Mus musculus Asxl3 (Putative Polycomb group protein ASXL3) [Q8C4A5]

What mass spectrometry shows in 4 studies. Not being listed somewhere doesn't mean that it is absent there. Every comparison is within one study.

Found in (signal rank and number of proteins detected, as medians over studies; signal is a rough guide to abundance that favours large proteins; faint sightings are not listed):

- osteoclasts: #260 of 3400 (1 study)
- NIH-3T3 cells: #2700 of 5700 (1 study)
- cortical GFP-negative cells: #2800 of 4700 (1 study)

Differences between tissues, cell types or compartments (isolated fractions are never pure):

- mouse neural stem cells; nucleus vs cytosol: 3.5× higher (n=4)